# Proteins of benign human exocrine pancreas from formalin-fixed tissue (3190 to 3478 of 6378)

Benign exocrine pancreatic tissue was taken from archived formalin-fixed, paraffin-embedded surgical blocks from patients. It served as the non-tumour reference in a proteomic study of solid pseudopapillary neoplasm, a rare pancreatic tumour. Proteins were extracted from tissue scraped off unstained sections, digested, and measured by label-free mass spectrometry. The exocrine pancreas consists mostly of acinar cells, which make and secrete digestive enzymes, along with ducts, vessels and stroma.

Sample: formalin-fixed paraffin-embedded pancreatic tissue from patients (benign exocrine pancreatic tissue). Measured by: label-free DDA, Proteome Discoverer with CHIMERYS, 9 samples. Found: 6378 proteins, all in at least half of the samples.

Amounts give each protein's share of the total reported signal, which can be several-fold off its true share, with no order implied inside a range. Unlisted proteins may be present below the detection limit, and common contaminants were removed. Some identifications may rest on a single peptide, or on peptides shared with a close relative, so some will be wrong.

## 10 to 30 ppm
AAK1; ABR; ACSL4; ACY3; ADAM9; ADRM1; AGFG2; AGPAT3; AGPS; AHCYL2; AIDA; ANO6; AP1G2; APOC1; AQR; ARHGEF12; ARHGEF7; ATF7; ATP6V0A1; ATP6V0C; BABAM1; BAG2; BPGM; BRD4; BTBD2.
C17orf75; C1QC; C1R; C7; C8orf82; CARM1; CCDC86; CELF3; CFAP410; CHLSN; CHMP2B; CHMP6; CHUK; CIAPIN1; CLCN7; CLEC3B; CLIP2; CLPX; CMTM4; COL21A1; COMMD2; COMMD8; CPSF1; CSTF1; CSTF2T.
CSTF3; CXXC1; CYB561; CYP2S1; CYP7B1; D2HGDH; DCAF1; DCAF11; DCTD; DDB2; DDX50; DGKA; DHCR7; DHODH; DKK4; DPP9; DUOX2; DVL3; DYNC1I1; DYNLRB1; EBNA1BP2; EEF1A2; EFL1; EHHADH; ENTPD4.
EPB42; ERLIN1; EXOC6B; EXOSC2; EXOSC8; FABP4; FAM91A1; FBXO38; FXYD3; GCSH; GGACT; GGCT; GNAQ; GNE; GOLIM4; GRB14; GSDMD; GTPBP1; HAT1; HDDC2; HELZ; HIKESHI; HMBS; HS1BP3; HSDL1.
HTRA2; HTRA3; ICAM1; IGHV6-1; IGKV2D-24; IGKV3D-15; IGKV3D-20; IK; INPP1; INPP4B; INTS1; INTS5; IRGQ; KLHL41; KPNA3; LARP1B; LCN2; LLGL1; LMAN2L; LMOD1; LSM14A; LTBP4; LY75; LZIC; MAP4K4.
MAPK14; MARK3; MCAT; MCFD2; MCUR1; MFF; MGAT1; MGLL; MMAA; MMP2; MRC2; MRPL11; MRPL19; MRPL24; MRPL45; MRPS25; MRPS34; MSI2; MT-ND4; MT-ND5; MTFMT; MTHFD1L; MTMR3; MTR; MTX3.
MYO1E; MZB1; NAA10; NASP; NCDN; NCK1; NDUFAF3; NDUFB2; NFKB2; NOVA1; NSDHL; NUP35; OSBPL9; PAM; PCMTD1; PCOLCE; PDE12; PDPK1; PDS5A; PF4; PGAM5; PIK3AP1; PIK3R4; PIN4; PLCB3.
PLOD2; PM20D2; POLDIP3; POLE3; POLR2A; POTEKP; PPFIA1; PPWD1; PRRC2C; PTBP3; PTMS; PTP4A1; PTPN9; PTPRF; PUDP; PYCARD; Uncharacterized protein FLJ45252 (Q6ZSR9); QSOX1; RAB12; RAB43; RAB4A; RAB9A; RABEP2; RABGAP1; RABIF.
RAC2; RAD23A; RBBP5; RBCK1; RBM4; RBPMS; RCOR3; RELCH; RER1; RHOC; RRAGC; RRP12; SCAMP5; SEC14L2; SEH1L; SELENOF; SEPTIN6; SERPINF2; SFSWAP; SGTA; SIN3A; SIPA1L3; SLC27A1; SLC30A2; SLC30A7.
SLC39A11; SLC8A1; SLTM; SMAP1; SNAPIN; SNCG; SNRPC; SNX15; SNX18; SNX4; SORBS3; SRGAP3; SRSF11; SRSF5; STAG2; STAT6; STK4; STRN; STX4; SUPT6H; SYK; SYMPK; SYNJ1; SYP; TBC1D1.
TBRG4; TGOLN2; THBS4; TIMM50; TIMMDC1; TIPRL; TLR3; TMCO1; TMEM165; TMEM245; TMEM87B; TMUB1; TMX3; TNS2; TOR1A; TP53BP1; TPRKB; TRA2A; TRIM3; TRIP10; TRIP12; TTN; TUBB2B; UBE2G2; UBFD1.
UBL4A; USF2; VAV1; VPS39; VPS50; WDR77; WDR81; WIPF1; WIPI2; WNK1; YIPF5; YTHDF3; ZNF598; ZNF622.